trip11 – Thyroid hormone receptor interactor 11, Danio rerio [A0A2R8QKU0]

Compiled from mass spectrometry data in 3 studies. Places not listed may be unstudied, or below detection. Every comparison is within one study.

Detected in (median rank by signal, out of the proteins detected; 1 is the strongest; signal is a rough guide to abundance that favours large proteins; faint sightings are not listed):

- atrium: #3100 of 5300 (1 study)
- ventricle: #3100 of 5000 (1 study)
- liver: #3400 of 5200 (1 study)
- larval trunk: #4000 of 5700 (1 study)